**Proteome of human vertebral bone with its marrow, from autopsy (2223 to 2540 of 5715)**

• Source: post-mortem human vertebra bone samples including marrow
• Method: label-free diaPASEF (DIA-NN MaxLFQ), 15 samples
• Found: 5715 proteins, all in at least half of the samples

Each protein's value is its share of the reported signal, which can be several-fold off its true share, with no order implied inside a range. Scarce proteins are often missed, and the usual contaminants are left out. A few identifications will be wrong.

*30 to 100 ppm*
• Arf-GAP with coiled-coil, ANK repeat and PH domain-containing protein 1 (ACAP1) [Q15027]
• Acetyl-coenzyme A synthetase 2-like, mitochondrial (ACSS1) [Q9NUB1]
• Actin-like protein 6A (ACTL6A) [O96019]
• Double-stranded RNA-specific adenosine deaminase (ADAR) [P55265]
• Double-stranded RNA-specific editase 1 (ADARB1) [P78563]
• Gamma-adducin (ADD3) [Q9UEY8]
• Adhesion G protein-coupled receptor G3 (ADGRG3) [Q86Y34]
• Adhesion G-protein coupled receptor V1 (ADGRV1) [Q8WXG9]
• ADP-dependent glucokinase (ADPGK) [Q9BRR6]
• Protein argonaute-2 (AGO2) [Q9UKV8]
• Agrin (AGRN) [O00468]
• Type-1 angiotensin II receptor-associated protein (AGTRAP) [Q6RW13]
• Aldehyde dehydrogenase X, mitochondrial (ALDH1B1) [P30837]
• Aldehyde dehydrogenase family 3 member B1 (ALDH3B1) [P43353]
• Amphiphysin (AMPH) [P49418]
• Anaphase-promoting complex subunit 4 (ANAPC4) [Q9UJX5]
• Rabankyrin-5 (ANKFY1) [Q9P2R3]
• AP-3 complex subunit beta-1 (AP3B1) [O00203]
• AP-3 complex subunit delta-1 (AP3D1) [O14617]
• AP-5 complex subunit sigma-1 (AP5S1) [Q9NUS5]
• Apoptotic protease-activating factor 1 (APAF1) [O14727]
• Apolipoprotein L1 (APOL1) [O14791]
• ADP-ribosylation factor GTPase-activating protein 1 (ARFGAP1) [Q8N6T3]
• ADP-ribosylation factor GTPase-activating protein 2 (ARFGAP2) [Q8N6H7]
• Rho GTPase-activating protein 15 (ARHGAP15) [Q53QZ3]
• Arrestin-C (ARR3) [P36575]
• Beta-arrestin-1 (ARRB1) [P49407]
• Aspartyl/asparaginyl beta-hydroxylase (ASPH) [Q12797]
• Plasma membrane calcium-transporting ATPase 4 (ATP2B4) [P23634]
• Apoptosis regulator BAX (BAX) [Q07812]
• Tyrosine-protein kinase BAZ1B (BAZ1B) [Q9UIG0]
• Gamma-butyrobetaine dioxygenase (BBOX1) [O75936]
• 2-oxoisovalerate dehydrogenase subunit alpha, mitochondrial (BCKDHA) [P12694]
• Biogenesis of lysosome-related organelles complex 1 subunit 5 (BLOC1S5) [Q8TDH9]
• Protein BUD31 homolog (BUD31) [P41223]
• Transmembrane protein C16orf54 (C16orf54) [Q6UWD8]
• Uncharacterized protein C9orf40 (C9orf40) [Q8IXQ3]
• Calcium/calmodulin-dependent protein kinase type II subunit delta (CAMK2D) [Q13557]
• Caspase-6 (CASP6) [P55212]
• Coiled-coil domain-containing protein 124 (CCDC124) [Q96CT7]
• Coiled-coil domain-containing protein 174 (CCDC174) [Q6PII3]
• Coiled-coil domain-containing protein 6 (CCDC6) [Q16204]
• Monocyte differentiation antigen CD14 (CD14) [P08571]
• CD2 antigen cytoplasmic tail-binding protein 2 (CD2BP2) [O95400]
• CD82 antigen (CD82) [P27701]
• Ubiquitin-conjugating enzyme E2 R1 (CDC34) [P49427]
• CDK5 regulatory subunit-associated protein 3 (CDK5RAP3) [Q96JB5]
• Cell adhesion molecule-related/down-regulated by oncogenes (CDON) [Q4KMG0]
• Cilia- and flagella-associated protein 99 (CFAP99) [D6REC4]
• Complement factor I (CFI) [P05156]
• Cingulin-like protein 1 (CGNL1) [Q0VF96]
• Chromodomain-helicase-DNA-binding protein 3 (CHD3/CHD4) [Q12873]
• Chromodomain-helicase-DNA-binding protein 4 (CHD4) [Q14839]
• Calcium homeostasis endoplasmic reticulum protein (CHERP) [Q8IWX8]
• CDGSH iron-sulfur domain-containing protein 1 (CISD1) [Q9NZ45]
• Creatine kinase B-type (CKB) [P12277]
• Chloride intracellular channel protein 4 (CLIC4) [Q9Y696]
• Calmin (CLMN) [Q96JQ2]
• Collagen alpha-1(II) chain (COL2A1) [P02458]
• COMM domain-containing protein 10 (COMMD10) [Q9Y6G5]
• COMM domain-containing protein 3 (COMMD3) [Q9UBI1]
• Coatomer subunit epsilon (COPE) [O14579]
• Cleavage and polyadenylation specificity factor subunit 2 (CPSF2) [Q9P2I0]
• Catenin alpha-1 (CTNNA1) [P35221]
• Cullin-4A (CUL4A) [Q13619]
• Copper homeostasis protein cutC homolog (CUTC) [Q9NTM9]
• Aspartate--tRNA ligase, mitochondrial (DARS2) [Q6PI48]
• N(G),N(G)-dimethylarginine dimethylaminohydrolase 1 (DDAH1) [O94760]
• DNA damage-binding protein 2 (DDB2) [Q92466]
• ATP-dependent RNA helicase DDX18 (DDX18) [Q9NVP1]
• C-myc promoter-binding protein (DENND4A) [Q7Z401]
• D-glutamate cyclase, mitochondrial (DGLUCY) [Q7Z3D6]
• Dehydrogenase/reductase SDR family member 4 (DHRS4) [Q9BTZ2]
• DnaJ homolog subfamily A member 4 (DNAJA4) [Q8WW22]
• Dedicator of cytokinesis protein 5 (DOCK5) [Q9H7D0]
• Dolichol-phosphate mannosyltransferase subunit 3 (DPM3) [Q9P2X0]
• Dihydropyrimidinase-related protein 3 (DPYSL3) [Q14195]
• Dr1-associated corepressor (DRAP1) [Q14919]
• Dual specificity protein phosphatase 23 (DUSP23) [Q9BVJ7]
• Enhancer of mRNA-decapping protein 4 (EDC4) [Q6P2E9]
• Selenocysteine-specific elongation factor (EEFSEC) [P57772]
• Eukaryotic translation initiation factor 2-alpha kinase 1 (EIF2AK1) [Q9BQI3]
• Translation initiation factor eIF2B subunit alpha (EIF2B1) [Q14232]
• EARP and GARP complex-interacting protein 1 (EIPR1) [Q53HC9]
• ER membrane protein complex subunit 1 (EMC1) [Q8N766]
• Echinoderm microtubule-associated protein-like 3 (EML3) [Q32P44]
• BRCA2-interacting transcriptional repressor EMSY (EMSY) [Q7Z589]
• Epidermal growth factor receptor substrate 15-like 1 (EPS15L1) [Q9UBC2]
• Erbin (ERBIN) [Q96RT1]
• Erlin-1 (ERLIN1) [O75477]
• Protein FAM3C (FAM3C) [Q92520]
• Mitochondrial fission 1 protein (FIS1) [Q9Y3D6]
• Peptidyl-prolyl cis-trans isomerase FKBP8 (FKBP8) [Q14318]
• Ketosamine-3-kinase (FN3KRP) [Q9HA64]
• Glycine amidinotransferase, mitochondrial (GATM) [P50440]
• Lysosomal acid glucosylceramidase (GBA1) [P04062]
• Glutamine--fructose-6-phosphate aminotransferase [isomerizing] 1 (GFPT1) [Q06210]
• Guanine nucleotide-binding protein subunit alpha-13 (GNA13) [Q14344]
• Guanine nucleotide-binding protein G(q) subunit alpha (GNAQ) [P50148]
• Platelet glycoprotein V (GP5) [P40197]
• GRIP1-associated protein 1 (GRIPAP1) [Q4V328]
• G protein-coupled receptor kinase 6 (GRK6) [P43250]
• Granzyme K (GZMK) [P49863]
• Factor VII-activating protease (HABP2) [Q14520]
• Haloacid dehalogenase-like hydrolase domain-containing protein 3 (HDHD3) [Q9BSH5]
• E3 ubiquitin-protein ligase HERC2 (HERC2) [O95714]
• Adenosine 5'-monophosphoramidase HINT2 (HINT2) [Q9BX68]
• HLA class II histocompatibility antigen, DQ beta 1 chain (HLA-DQB1) [P01920]
• Heterogeneous nuclear ribonucleoprotein H2 (HNRNPH2) [P55795]
• Protein HTATIP2 (HTATIP2) [Q9BUP3]
• Intercellular adhesion molecule 1 (ICAM1) [P05362]
• Isocitrate dehydrogenase [NAD] subunit gamma, mitochondrial (IDH3G) [P51553]
• Interferon-induced 35 kDa protein (IFI35) [P80217]
• Intraflagellar transport protein 27 homolog (IFT27) [Q9BW83]
• Insulin-like growth factor 2 mRNA-binding protein 2 (IGF2BP2) [Q9Y6M1]
• Immunoglobulin heavy variable 3-49 (IGHV3-49) [A0A0A0MS15]
• Immunoglobulin heavy variable 3/OR16-12 (non-functional) (IGHV3OR16-12) [A0A075B7B8]
• Immunoglobulin heavy variable 5-51 (IGHV5-51) [A0A0C4DH38]
• Immunoglobulin kappa variable 3D-15 (IGKV3D-15) [A0A087WSY6]
• Immunoglobulin lambda variable 8-61 (IGLV8-61) [A0A075B6I0]
• Protein Red (IK) [Q13123]
• Inhibitor of nuclear factor kappa-B kinase-interacting protein (IKBIP) [Q70UQ0]
• Importin-9 (IPO9) [Q96P70]
• Interferon regulatory factor 2-binding protein 2 (IRF2BP2) [Q7Z5L9]
• Inositol-3-phosphate synthase 1 (ISYNA1) [Q9NPH2]
• Integrin beta-4 (ITGB4) [P16144]
• Kinesin-like protein KIF16B (KIF16B) [Q96L93]
• Kelch-like protein 40 (KLHL40) [Q2TBA0]
• Importin subunit alpha-4 (KPNA3) [O00505]
• Kinectin (KTN1) [Q86UP2]
• KxDL motif-containing protein 1 (KXD1) [Q9BQD3]
• Laminin subunit alpha-4 (LAMA4) [Q16363]
• Ragulator complex protein LAMTOR3 (LAMTOR3) [Q9UHA4]
• Ragulator complex protein LAMTOR4 (LAMTOR4) [Q0VGL1]
• La-related protein 1 (LARP1) [Q6PKG0]
• Lymphocyte cytosolic protein 2 (LCP2) [Q13094]
• Galectin-9 (LGALS9) [O00182]
• Leukocyte immunoglobulin-like receptor subfamily B member 5 (LILRB5) [O75023]
• LIM and senescent cell antigen-like-containing domain protein 1 (LIMS1) [P48059]
• Lipoprotein lipase (LPL) [P06858]
• Leucine-rich melanocyte differentiation-associated protein (LRMDA) [Q9H2I8]
• Leucine-rich repeat-containing protein 40 (LRRC40) [Q9H9A6]
• Leucine-rich repeat-containing protein 57 (LRRC57) [Q8N9N7]
• Acyl-protein thioesterase 2 (LYPLA2) [O95372]
• Alpha-mannosidase 2 (MAN2A1) [Q16706]
• Mitogen-activated protein kinase kinase kinase 5 (MAP3K5) [Q99683]
• Protein max (MAX) [P61244]
• Lactadherin (MFGE8) [Q08431]
• Multiple inositol polyphosphate phosphatase 1 (MINPP1) [Q9UNW1]
• MOB kinase activator 2 (MOB2) [Q70IA6]
• Mannose-P-dolichol utilization defect 1 protein (MPDU1) [O75352]
• Large ribosomal subunit protein mL46 (MRPL46) [Q9H2W6]
• Small ribosomal subunit protein bS16m (MRPS16) [Q9Y3D3]
• Small ribosomal subunit protein mS23 (MRPS23) [Q9Y3D9]
• Small ribosomal subunit protein mS27 (MRPS27) [Q92552]
• Exosome RNA helicase MTR4 (MTREX) [P42285]
• c-Myc-binding protein (MYCBP) [Q99417]
• MYG1 exonuclease (MYG1) [Q9HB07]
• NAD kinase 2, mitochondrial (NADK2) [Q4G0N4]
• Nck-associated protein 1-like (NCKAP1L) [P55160]
• NADH dehydrogenase [ubiquinone] 1 alpha subcomplex subunit 10, mitochondrial (NDUFA10) [O95299]
• NADH dehydrogenase [ubiquinone] 1 alpha subcomplex subunit 5 (NDUFA5) [Q16718]
• NADH dehydrogenase [ubiquinone] 1 alpha subcomplex subunit 6 (NDUFA6) [P56556]
• NADH dehydrogenase [ubiquinone] 1 alpha subcomplex subunit 7 (NDUFA7) [O95182]
• NADH dehydrogenase [ubiquinone] 1 beta subcomplex subunit 9 (NDUFB9) [Q9Y6M9]
• NADH dehydrogenase [ubiquinone] iron-sulfur protein 7, mitochondrial (NDUFS7) [O75251]
• Serine/threonine-protein kinase Nek9 (NEK9) [Q8TD19]
• Transcription factor NF-E2 45 kDa subunit (NFE2) [Q16621]
• Nuclear factor NF-kappa-B p105 subunit (NFKB1) [P19838]
• Protein Niban 2 (NIBAN2) [Q96TA1]
• Deaminated glutathione amidase (NIT1) [Q86X76]
• NLR family CARD domain-containing protein 4 (NLRC4) [Q9NPP4]
• Nucleoside diphosphate kinase 3 (NME3) [Q13232]
• N-myc-interactor (NMI) [Q13287]
• Nicotinamide/nicotinic acid mononucleotide adenylyltransferase 3 (NMNAT3) [Q96T66]
• Nicotinamide N-methyltransferase (NNMT) [P40261]
• Nucleolar protein 58 (NOP58) [Q9Y2X3]
• N-acetylneuraminate lyase (NPL) [Q9BXD5]
• Nardilysin (NRDC) [O43847]
• Nurim (NRM) [Q8IXM6]
• Non-structural maintenance of chromosomes element 4 homolog A (NSMCE4A) [Q9NXX6]
• Oxidized purine nucleoside triphosphate hydrolase (NUDT1) [P36639]
• Diphosphoinositol polyphosphate phosphohydrolase 2 (NUDT4) [Q9NZJ9]
• Nuclear pore complex protein Nup160 (NUP160) [Q12769]
• Nuclear pore complex protein Nup205 (NUP205) [Q92621]
• Nuclear pore complex protein Nup214 (NUP214) [P35658]
• Nuclear pore glycoprotein p62 (NUP62) [P37198]
• Nuclear pore complex protein Nup98-Nup96 (NUP98) [P52948]
• Opioid growth factor receptor (OGFR) [Q9NZT2]
• Mimecan (OGN) [P20774]
• Oxysterol-binding protein 1 (OSBP) [P22059]
• Oligosaccharyltransferase complex subunit OSTC (OSTC) [Q9NRP0]
• Inactive ubiquitin thioesterase OTULINL (OTULINL) [Q9NUU6]
• Mitochondrial inner membrane protein OXA1L (OXA1L) [Q15070]
• Gamma-parvin (PARVG) [Q9HBI0]
• PAX3- and PAX7-binding protein 1 (PAXBP1) [Q9Y5B6]
• Pyruvate carboxylase, mitochondrial (PC) [P11498]
• Pterin-4-alpha-carbinolamine dehydratase 2 (PCBD2) [Q9H0N5]
• Phosphoenolpyruvate carboxykinase [GTP], mitochondrial (PCK2) [Q16822]
• 28 kDa heat- and acid-stable phosphoprotein (PDAP1) [Q13442]
• Astrocytic phosphoprotein PEA-15 (PEA15) [Q15121]
• Prefoldin subunit 4 (PFDN4) [Q9NQP4]
• ATP-dependent 6-phosphofructokinase, muscle type (PFKM) [P08237]
• Profilin-3 (PFN3) [P60673]
• Serine/threonine-protein phosphatase PGAM5, mitochondrial (PGAM5) [Q96HS1]
• Phosphatidylinositol transfer protein alpha isoform (PITPNA) [Q00169]
• Presequence protease, mitochondrial (PITRM1) [Q5JRX3]
• Pleckstrin homology domain-containing family F member 2 (PLEKHF2) [Q9H8W4]
• Perilipin-3 (PLIN3) [O60664]
• Phosphomannomutase 2 (PMM2) [O15305]
• Protein O-glucosyltransferase 3 (POGLUT3) [Q7Z4H8]
• DNA polymerase alpha catalytic subunit (POLA1) [P09884]
• DNA polymerase epsilon subunit 3 (POLE3) [Q9NRF9]
• DNA-directed RNA polymerase II subunit RPB1 (POLR2A) [P24928]
• DNA-directed RNA polymerases I, II, and III subunit RPABC1 (POLR2E) [P19388]
• Peptidyl-prolyl cis-trans isomerase D (PPID) [Q08752]
• Peptidyl-prolyl cis-trans isomerase E (PPIE) [Q9UNP9]
• Inositol hexakisphosphate and diphosphoinositol-pentakisphosphate kinase 2 (PPIP5K2) [O43314]
• Protein phosphatase 1B (PPM1B) [O75688]
• Protein phosphatase 1G (PPM1G) [O15355]
• Protein regulator of cytokinesis 1 (PRC1) [O43663]
• Phosphatidylinositol 3,4,5-trisphosphate-dependent Rac exchanger 1 protein (PREX1) [Q8TCU6]
• 5'-AMP-activated protein kinase catalytic subunit alpha-1 (PRKAA1) [Q13131]
• U4/U6 small nuclear ribonucleoprotein Prp3 (PRPF3) [O43395]
• Proteasome subunit beta type-5 (PSMB5) [P28074]
• 26S proteasome non-ATPase regulatory subunit 4 (PSMD4) [P55036]
• Proteasome assembly chaperone 2 (PSMG2) [Q969U7]
• Proline-serine-threonine phosphatase-interacting protein 1 (PSTPIP1) [O43586]
• Polypyrimidine tract-binding protein 3 (PTBP3) [O95758]
• Protein-tyrosine kinase 2-beta (PTK2B) [Q14289]
• Ras-related protein Rab-3A (RAB3A) [P20336]
• Rab3 GTPase-activating protein non-catalytic subunit (RAB3GAP2) [Q9H2M9]
• Ras-related protein Rab-41 (RAB41) [Q5JT25]
• Rab GTPase-activating protein 1-like (RABGAP1L) [Q5R372]
• Rab-like protein 6 (RABL6) [Q3YEC7]
• Cell cycle checkpoint protein RAD17 (RAD17) [O75943]
• Double-strand-break repair protein rad21 homolog (RAD21) [O60216]
• E3 SUMO-protein ligase RanBP2 (RANBP2) [P49792]
• Rap1 GTPase-GDP dissociation stimulator 1 (RAP1GDS1) [P52306]
• Ras-related protein Rap-2c (RAP2C) [Q9Y3L5]
• RAS guanyl-releasing protein 2 (RASGRP2) [Q7LDG7]
• CapZ-interacting protein (RCSD1) [Q6JBY9]
• Retinol dehydrogenase 14 (RDH14) [Q9HBH5]
• N-acylglucosamine 2-epimerase (RENBP) [P51606]
• Replication factor C subunit 5 (RFC5) [P40937]
• Refilin-B (RFLNB) [Q8N5W9]
• Mitochondrial Rho GTPase 1 (RHOT1) [Q8IXI2]
• Rab-interacting lysosomal protein (RILP) [Q96NA2]
• E3 ubiquitin-protein ligase RNF213 (RNF213) [Q63HN8]
• Rho-associated protein kinase 2 (ROCK2) [O75116]
• Ras-related GTP-binding protein C (RRAGC/RRAGD) [Q9HB90]
• RUN domain-containing protein 1 (RUNDC1) [Q96C34]
• Protein S100-B (S100B) [P04271]
• Ribosome maturation protein SBDS (SBDS) [Q9Y3A5]
• Sec1 family domain-containing protein 1 (SCFD1) [Q8WVM8]
• Secernin-2 (SCRN2) [Q96FV2]
• Syntenin-1 (SDCBP) [O00560]
• Stromal cell-derived factor 2-like protein 1 (SDF2L1) [Q9HCN8]
• Protein transport protein Sec23B (SEC23B) [Q15437]
• Protein transport protein Sec61 subunit gamma (SEC61G) [P60059]
• Septin-11 (SEPTIN11) [Q9NVA2]
• Small EDRK-rich factor 2 (SERF2) [P84101]
• Serpin B8 (SERPINB8) [P50452]
• Splicing factor 3A subunit 2 (SF3A2) [Q15428]
• Splicing factor 3B subunit 6 (SF3B6) [Q9Y3B4]
• Tyrosine-protein phosphatase non-receptor type substrate 1 (SIRPA) [P78324]
• Monocarboxylate transporter 4 (SLC16A3) [O15427]
• SWI/SNF-related matrix-associated actin-dependent regulator of chromatin subfamily E member 1 (SMARCE1) [Q969G3]
• Small nuclear ribonucleoprotein F (SNRPF) [P62306]
• Sorting nexin-18 (SNX18) [Q96RF0]
• Sorting nexin-32 (SNX32) [Q86XE0]
• Protein SON (SON) [P18583]
• Sortilin-related receptor (SORL1) [Q92673]
• Sperm-associated antigen 5 (SPAG5) [Q96R06]
• Transcription factor PU.1 (SPI1) [P17947]
• Signal recognition particle subunit SRP68 (SRP68) [Q9UHB9]
• Serine/arginine-rich splicing factor 5 (SRSF5) [Q13243]
• Serine/threonine-protein kinase 26 (STK26) [Q9P289]
• Serine/threonine-protein kinase 4 (STK4) [Q13043]
• Serine-threonine kinase receptor-associated protein (STRAP) [Q9Y3F4]
• Syntaxin-8 (STX8) [Q9UNK0]
• Sulfotransferase 1A1 (SULT1A1) [P50225]
• FACT complex subunit SPT16 (SUPT16H) [Q9Y5B9]
• Transcription elongation factor SPT6 (SUPT6H) [Q7KZ85]
• Nesprin-2 (SYNE2) [Q8WXH0]
• Synaptotagmin-like protein 1 (SYTL1) [Q8IYJ3]
• Transforming acidic coiled-coil-containing protein 1 (TACC1) [O75410]
• Transcription initiation factor TFIID subunit 10 (TAF10) [Q12962]
• Transport and Golgi organization protein 2 homolog (TANGO2) [Q6ICL3]
• Carabin (TBC1D10C) [Q8IV04]
• TBC1 domain family member 15 (TBC1D15) [Q8TC07]
• Tubulin-folding cofactor B (TBCB) [Q99426]
• V-type proton ATPase 116 kDa subunit a 3 (TCIRG1) [Q13488]
• Very-long-chain enoyl-CoA reductase (TECR) [Q9NZ01]
• Calcineurin B homologous protein 3 (TESC) [Q96BS2]
• THO complex subunit 3 (THOC3) [Q96J01]
• Transmembrane 9 superfamily member 2 (TM9SF2) [Q99805]
• Calcium load-activated calcium channel (TMCO1) [Q9UM00]
• Transmembrane emp24 domain-containing protein 2 (TMED2) [Q15363]
• Tumor necrosis factor alpha-induced protein 8-like protein 2 (TNFAIP8L2) [Q6P589]
• Tripartite motif-containing protein 10 (TRIM10) [Q9UDY6]
• tRNA methyltransferase 10 homolog C (TRMT10C) [Q7L0Y3]
• Tetratricopeptide repeat protein 21B (TTC21B) [Q7Z4L5]
• Thioredoxin, mitochondrial (TXN2) [Q99757]
• Ubiquitin carboxyl-terminal hydrolase isozyme L5 (UCHL5) [Q9Y5K5]
• Regulator of nonsense transcripts 2 (UPF2) [Q9HAU5]
• Vesicle transport through interaction with t-SNAREs homolog 1B (VTI1B) [Q9UEU0]
• Actin nucleation-promoting factor WAS (WAS) [P42768]
• Actin-binding protein WASF2 (WASF2) [Q9Y6W5]
• WASH complex subunit 4 (WASHC4) [Q2M389]
• WD repeat-containing protein 26 (WDR26) [Q9H7D7]
• WD repeat-containing protein 37 (WDR37) [Q9Y2I8]
• DNA repair protein complementing XP-C cells (XPC) [Q01831]
• Zinc finger and BTB domain-containing protein 20 (ZBTB20) [Q9HC78]
• Zinc finger CCCH domain-containing protein 15 (ZC3H15) [Q8WU90]
• Zinc finger CCCH-type antiviral protein 1 (ZC3HAV1) [Q7Z2W4]
• Zinc finger protein 516 (ZNF516) [Q92618]
• Outer kinetochore KNL1 complex subunit ZWINT (ZWINT) [O95229]